**RHOBTB3 – Rho-related BTB domain-containing protein 3 in Homo sapiens**

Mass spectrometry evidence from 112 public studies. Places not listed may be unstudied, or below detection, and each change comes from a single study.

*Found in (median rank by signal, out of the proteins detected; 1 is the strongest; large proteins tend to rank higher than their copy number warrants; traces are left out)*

  blastocyst: no. 130 of 5800 (1 study)
  umbilical cord blood: no. 730 of 2200 (1 study)
  OVCAR-8 cells: no. 1400 of 6300 (2 studies, 180 to 2600)
  MRC-5 cells: no. 2600 of 5900 (1 study)
  iPSC-derived cardiomyocytes: no. 2900 of 6200 (3 studies, 1900 to 4900)
  SU.86.86 cells: no. 3500 of 7900 (1 study)
  MRC-5 cells (Homo sapiens with Simian adenovirus Y25 with Severe acute respiratory syndrome coronavirus 2): no. 3100 of 5900 (1 study)
  COR-L24 cells: no. 3900 of 8500 (1 study)
  H441 cells: no. 3700 of 7600 (1 study)
  U2OS cells: no. 3800 of 8000 (3 studies, 3300 to 4900)
  IMR-90 cells: no. 3800 of 7500 (1 study)
  MCF7 cells: no. 4000 of 8200 (2 studies, 3500 to 4600)
  MDA-MB-231 cells: no. 4300 of 9300 (5 studies, 1800 to 6300)
  HaCaT cells: no. 4300 of 9000 (2 studies, 3500 to 5100)
  colon organoids: no. 4000 of 7500 (1 study)
  BT-20 cells: no. 4100 of 8100 (1 study)
  Flp-In T-REx 293 cells: no. 4300 of 8300 (1 study)
  HCT-15 cells: no. 3500 of 5400 (1 study)
  DLD-1 cells: no. 4200 of 7800 (4 studies, 2500 to 5900)
  RCC4 cells: no. 3800 of 6300 (1 study)
  K562 cells: no. 4300 of 8100 (3 studies, 4200 to 5600)
  osteoblasts: no. 4100 of 7100 (1 study)
  granulosa cells: no. 3700 of 5700 (1 study)
  TT cells: no. 4500 of 8100 (1 study)
  WM239A cells: no. 4200 of 7200 (1 study)
  heart left ventricle: no. 3700 of 5500 (1 study)
  foreskin fibroblasts: no. 4300 of 7200 (1 study)
  transplanted colon organoids: no. 4200 of 6700 (1 study)
  cholangiocytes: no. 4400 of 7500 (1 study)
  soleus muscle: no. 3900 of 5800 (1 study)
  Ewing sarcoma cells: no. 4600 of 7300 (1 study)
  bone marrow mesenchymal stem cells: no. 4500 of 7100 (1 study)
  NCI-H1975 cells: no. 4900 of 7900 (1 study)
  EBC-1 cells: no. 4600 of 7100 (1 study)
  HCT116 cells: no. 5300 of 9300 (2 studies, 5100 to 5500)
  iPSC-derived cardiac cells: no. 4600 of 6800 (1 study)
  VCaP cells: no. 4700 of 7100 (1 study)
  LM2 cells: no. 4800 of 7400 (1 study)
  HMC3 cells: no. 5100 of 8100 (2 studies, 4700 to 5400)
  Huh7 cells: no. 5500 of 9000 (2 studies, 4500 to 6500)
  osteosarcoma cells: no. 4900 of 7100 (1 study)
  1321N1 cells: no. 6100 of 11000 (1 study)
  HEK293 cells: no. 5500 of 8700 (5 studies, 4700 to 7100)
  HT-1080 cells: no. 5500 of 8500 (2 studies, 5100 to 5800)
  fibroblasts: no. 5200 of 7600 (1 study)
  KYSE-270 cells: no. 5400 of 8300 (1 study)
  Mast97 cells: no. 5600 of 8700 (1 study)
  SK-MEL-2 cells: no. 5500 of 8000 (1 study)
  SH-SY5Y cells: no. 5900 of 8700 (5 studies, 3600 to 6000)
  SK-MEL-28 cells: no. 7500 of 11000 (1 study)

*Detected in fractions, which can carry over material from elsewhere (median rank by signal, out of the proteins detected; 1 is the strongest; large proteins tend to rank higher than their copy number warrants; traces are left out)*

  SHEP21N cells, membranes: no. 700 of 3200 (1 study)
  SK-N-AS cells, plasma membrane: no. 1000 of 4400 (1 study)

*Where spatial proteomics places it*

  plasma membrane (UniProt gives Golgi): U2OS cells, fibroblasts, NCI-H322 cells, U251 cells, HEK293 cells

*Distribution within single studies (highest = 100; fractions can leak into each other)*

  HCC1569 cells 100, MCF7 cells 63, HCC1954 cells 41, SK-BR-3 cells 35, down to HCC1187 cells 17
  MCF7 cells 100, MDA-MB-157 cells 50, BT-20 cells 35, HCC1419 cells 31, down to HCC1143 cells 19
  HCC2157 cells 100, MDA-MB-231 cells 95, SUM185PE cells 40, HCC1937 cells 37, down to MDA-MB-453 cells 26
  KOPN-8 cells 100, 697 cells 87, ALL-PO cells 52, Kasumi-2 cells 43, down to RPMI-8402 cells 9
  SU.86.86 cells 100, COR-L24 cells 91, TT cells 58, KYSE-270 cells 30
  fractions of MDA-MB-231 cells: small extracellular vesicles 100, motile vesicles 70, blebbisomes 60, large extracellular vesicles 29

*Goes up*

  gefitinib (24 h) vs untreated, both with control siRNA, in human A431 epidermoid carcinoma cells: 1.3-fold (n=3)
  gefitinib (48 h) vs untreated, both with control siRNA, in human A431 epidermoid carcinoma cells: 1.4-fold (n=3)
  gefitinib (48 h) vs untreated, both with BCL6 siRNA, in human A431 epidermoid carcinoma cells: 1.4-fold (n=3)
  interferon gamma vs untreated, in cultured human brain endothelial cells: 3.6-fold (n=3)
  interferon gamma vs untreated, in cultured human cardiac endothelial cells: 3.7-fold (n=3)
  goblet cells vs stem cells, in goblet cells of human colon organoids grown in vitro vs stem cells of human colon organoids grown in vitro: 1.8-fold (n=3)
  embryoid bodies vs iPSCs, in embryoid bodies differentiated from human hi12 iPSCs vs human hi12 induced pluripotent stem cells: 1.6-fold (n=3)
  embryoid body differentiation vs undifferentiated stem cells, in embryoid bodies differentiated from human HS980 embryonic stem cells vs human HS980 embryonic stem cells: 1.6-fold (n=3)
  BRG1 knockout after 8 months vs early time point, in human HCT116 colorectal cancer cells: 2.1-fold (n=2)
  MG132 vs untreated, in wild type, in mitochondria isolated from human HEK293 cells: 1.8-fold (n=3)
  chronic heat stress 39 °C for 4 days vs 37 °C, wild type, in human HEK293T cells: 1.7-fold (n=3)
  MG132 (from 2 h after infection) vs no MG132, in vaccinia virus infection at 12 h, in human HFFF-TERT fibroblasts: 2.3-fold (n=3)
  elesclomol with CuCl2 vs vehicle (DMSO), in human HT-1080 fibrosarcoma cells: 1.3-fold (n=3)
  DMAG-17 (3 days) vs untreated, in proliferative early-passage human IMR90 lung fibroblasts: 1.6-fold (n=3)
  serum starvation (0.01% FBS, 1 day) vs complete medium, in proliferative early-passage human IMR90 lung fibroblasts: 1.7-fold (n=3)
  induced hepatocytes vs iPSCs, both control, in induced hepatocytes differentiated from human iPSCs in culture vs human induced pluripotent stem cells: quantified only in iHep control (n=5)
  day 1 vs day 0 of neuronal differentiation, in H9 human embryonic stem cells differentiating into induced neurons by NGN2 induction: 1.4-fold (n=2)
  day 2 vs day 0 of neuronal differentiation, in H9 human embryonic stem cells differentiating into induced neurons by NGN2 induction: 2-fold (n=2)
  day 4 vs day 0 of neuronal differentiation, in H9 human embryonic stem cells differentiating into induced neurons by NGN2 induction: 1.9-fold (n=2)
  day 6 vs day 0 of neuronal differentiation, in H9 human embryonic stem cells differentiating into induced neurons by NGN2 induction: 2.3-fold (n=2); this study has 3 more such comparisons
  iPSC-derived endothelial cells (day 21) vs undifferentiated iPSCs, in human iPSC-derived endothelial cells vs human induced pluripotent stem cells: 2.8-fold (n=3)
  day 17 of differentiation vs day 0, in human induced pluripotent stem cells differentiated into keratinocytes in culture: 5.2-fold (n=5)
  day 3 of neuronal differentiation vs undifferentiated iPSCs, in human KOLF2.1J iPSCs differentiated into neurons in culture: 4.2-fold (n=5)
  day 4 of differentiation vs day 0 iPSCs, in human Ff-I01 iPSCs differentiated into hepatocyte-like cells in 2D culture: 5.9-fold (n=2)
  day 7 of differentiation vs day 0 iPSCs, in human Ff-I01 iPSCs differentiated into hepatocyte-like cells in 2D culture: 8.1-fold (n=3)
  day 9 of differentiation vs day 0 iPSCs, in human Ff-I01 iPSCs differentiated into hepatocyte-like cells in 2D culture: 7.1-fold (n=3)
  day 11 of differentiation vs day 0 iPSCs, in human Ff-I01 iPSCs differentiated into hepatocyte-like cells in 2D culture: 5.7-fold (n=3); this study has 3 more such comparisons
  MYLIP knockdown vs non-targeting control, in lysosomes isolated by Lyso-IP from human K562 CRISPRi cells (total lysosomal extract): 1.5-fold (n=3)
  interferon gamma vs untreated, in cultured human kidney endothelial cells: 6-fold (n=3)
  JNJ-64619178 plus indisulam (96 h) vs DMSO, in human PSN1 pancreatic cancer cells: 1.6-fold (n=8)
  IFNγ priming vs no priming, both infected with EPEC-0 for 2 h, in human SNU-C5 colorectal cancer cells: 1.8-fold (n=2)
  IFNγ priming vs no priming, both infected with EPEC-1 for 2 h, in human SNU-C5 colorectal cancer cells: 1.8-fold (n=2)
  semantic dementia vs non-demented controls, in laser-microdissected grey matter of temporal cortex from human post-mortem brain: 1.7-fold (n=22)
  1 nM R1881 for 14 h vs DMSO, in human VCaP prostate cancer cells after 2 days in hormone-deprived medium: 1.8-fold (n=3)
  1 nM R1881 for 28 h vs DMSO, in human VCaP prostate cancer cells after 2 days in hormone-deprived medium: 1.5-fold (n=3)

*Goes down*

  22Rv1 prostate cancer cells vs benign RWPE-1 cells, both in MEM, in human 22Rv1 prostate cancer cells vs human RWPE-1 benign prostate epithelial cells: quantified only in RWPE-1 MEM (n=3)
  thalidomide-degrader-resistant vs parental, in human A1847 ovarian cancer cells: quantified only in parental (n=4)
  influenza A virus infection (18 h) vs mock, in human A549 cells: quantified only in mock (n=3)
  IFN-beta deltaS13 10x vs mock, in human A549 lung epithelial cells carrying an ISG15-promoter Renilla reporter (AIR cells): 2-fold (n=3)
  triple-negative breast tumor vs matched adjacent non-tumor tissue, in surgically resected breast tissue from patients with triple-negative breast cancer: 1.8-fold (n=9)
  doxycycline-induced EWSR1-FLI1 knockdown vs untreated, in human CHLA-10 Ewing sarcoma cells with doxycycline-inducible EWSR1-FLI1 shRNA: 1.6-fold (n=3)
  everolimus vs DMSO, in CT5-3hTERT cancer-associated fibroblast spheroids: 2-fold (n=3)
  omipalisib vs DMSO, in CT5-3hTERT cancer-associated fibroblast spheroids: 2-fold (n=3)
  covalent PIN1 inhibitor CL41 vs DMSO, in cultured human cells: 2.5-fold (n=2)
  covalent PIN1 inhibitor CL71 vs DMSO, in cultured human cells: 1.5-fold (n=2)
  doxycycline-induced EWSR1-FLI1 knockdown vs untreated, in human EW-7 Ewing sarcoma cells with doxycycline-inducible EWSR1-FLI1 shRNA: 1.7-fold (n=3)
  CB039 (24 h) vs DMSO, in human HCT-116 colon cancer cells: 2.1-fold (n=4)
  auxin-induced UPF1 depletion (12 h) vs DMSO, in human HCT116 cells with auxin-inducible degron-tagged UPF1: 1.7-fold (n=3)
  auxin-induced UPF1 depletion (15 h) vs DMSO, in human HCT116 cells with auxin-inducible degron-tagged UPF1: 1.8-fold (n=5)
  auxin-induced UPF1 depletion (18 h) vs DMSO, in human HCT116 cells with auxin-inducible degron-tagged UPF1: 2.2-fold (n=5)
  auxin-induced UPF1 depletion (24 h) vs DMSO, in human HCT116 cells with auxin-inducible degron-tagged UPF1: 2.2-fold (n=4)
  hypoxia (1% O2, 1 week) vs normoxia (21% O2), in human HEK293 wild-type cells: 1.9-fold (n=3)
  doxycycline-induced SPG7 E409Q vs uninduced (DMSO), in human HEK cells with inducible His-tagged SPG7: 1.6-fold (n=5)
  HCMV infection (72 h) vs mock, in wild-type cells, in human HFF-1 foreskin fibroblasts: 1.9-fold (n=4)
  narciclasine (24 h) vs DMSO, in human HMC3 microglial cells: 3.3-fold (n=3)
  Torin2 (24 h) vs DMSO, in human HMC3 microglial cells: 2.2-fold (n=3)
  PSTK knockout vs wild type, both treated with BSO, in human HT-1080 cells: 3.2-fold (n=5)
  PHD2 and GSTP1 double knockout vs control, in human HT29 colorectal cancer cells: 1.8-fold (n=3)
  Inflachromene (5 days) vs untreated, in proliferative early-passage human IMR90 lung fibroblasts: 1.5-fold (n=3)
  hydrogen peroxide (2 h, lysed 24 h later) vs untreated, in proliferative early-passage human IMR90 lung fibroblasts: 1.7-fold (n=3)
  replicative senescence vs proliferative cells, in human IMR90 lung fibroblasts: 1.8-fold (n=4)
  replicative senescence vs proliferative, both treated with 8 uM Bortezomib for 4 h, in human IMR90 lung fibroblasts: 1.5-fold (n=4)
  day 7 of neuronal induction vs undifferentiated iPSCs, in human iPSC-derived cells carrying doxycycline-inducible NGN2, cultured feeder-free: 2.1-fold (n=3)
  iPSC 201B7 vs parental dermal fibroblasts, in human induced pluripotent stem cells 201B7 vs human dermal fibroblasts HDF1388 in culture: quantified only in Fibroblasts (n=3)
  day 60 vs day 5 of maturation, wild type, in human iPSC-derived cardiomyocytes: 2.8-fold (n=3)
  day 60 vs day 5 of maturation, cTnC D65A mutant, in human iPSC-derived cardiomyocytes: 3.3-fold (n=3)
  differentiation day 4 (96 h) vs proliferating myoblasts (day -1), in immortalized human KM155C25 skeletal muscle satellite cells: 1.3-fold (n=3)
  LNCaP prostate cancer cells vs benign RWPE-1 cells, both in MEM, in human LNCaP prostate cancer cells vs human RWPE-1 benign prostate epithelial cells: quantified only in RWPE-1 MEM (n=3)
  long-term estrogen-deprived (LTED) cells in their own estrogen-free medium vs parental cells in normal medium, in human MCF7 breast cancer cells: quantified only in parental (n=3)
  IFN-γ (24 h) vs no IFN-γ, both with PTP4A1 siRNA, in human NCI-H1944 lung adenocarcinoma cells: 1.4-fold (n=3)
  vvDD-IL15 vaccinia virus infection vs mock, in human PANC-1 pancreatic carcinoma cells: 1.4-fold (n=4)
  vvDD-IL2 vaccinia virus infection vs mock, in human PANC-1 pancreatic carcinoma cells: 1.3-fold (n=4)
  PC3 prostate cancer cells vs benign RWPE-1 cells, both in MEM, in human PC3 prostate cancer cells vs human RWPE-1 benign prostate epithelial cells: quantified only in RWPE-1 MEM (n=3)
  KSFM vs MEM culture medium in RWPE-1 cells, in human RWPE-1 benign prostate epithelial cells: 2.2-fold (n=3)
  10 µM TBBPA vs DMSO (8 days), in in vitro differentiated human SGBS adipocytes: 2.2-fold (n=4)
  CDS2 knockout vs control sgRNA, in human SK-MEL-2 melanoma cells: 1.8-fold (n=4)
  acidic pH 6.4 vs pH 7.4, both in hypoxia, in human SW1222 colorectal cancer cells: 1.8-fold (n=3)
  TBXT-inhibiting DARPin D4 vs control DARPin E3_5, both with IGFBP3 knockout, in human UM-Chor1 chordoma cells expressing Cas9: 2.2-fold (n=3)
  reconditioning with whole blood vs decellularized, in tissue-engineered human veins: 1.7-fold (n=15)

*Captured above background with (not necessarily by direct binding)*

  wild-type GCase pull-down vs empty vector control, in anti-FLAG pull-downs from human Flp-In T-REx HEK293 cells inducibly expressing V5-FLAG-tagged GCase or empty vector: 11-fold (n=2)
  E326K GCase pull-down vs empty vector control, in anti-FLAG pull-downs from human Flp-In T-REx HEK293 cells inducibly expressing V5-FLAG-tagged GCase or empty vector: 10-fold (n=2)
  L444P GCase pull-down vs empty vector control, in anti-FLAG pull-downs from human Flp-In T-REx HEK293 cells inducibly expressing V5-FLAG-tagged GCase or empty vector: 11-fold (n=2)
  Flag-UBL3 pull-down vs Flag-UBL3 C113/114A mutant pull-down, in anti-FLAG pull-downs from human MDA-MB-231 cells: quantified only in Flag-UBL3 (n=3)

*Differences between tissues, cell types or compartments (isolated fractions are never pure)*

  milk fat globule membrane fraction vs intact milk fat globules, in washed milk fat globules from human breast milk: 6.5-fold higher (n=12)

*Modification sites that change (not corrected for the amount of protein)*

  S213 phosphorylation (O94955): 10% serum (10 min) vs untreated, in human HaCaT cells: 62-fold higher (n=4)
  S32 phosphorylation (O94955): 10% serum (10 min) vs untreated, in human ML-1 cells: 7.6-fold lower (n=4)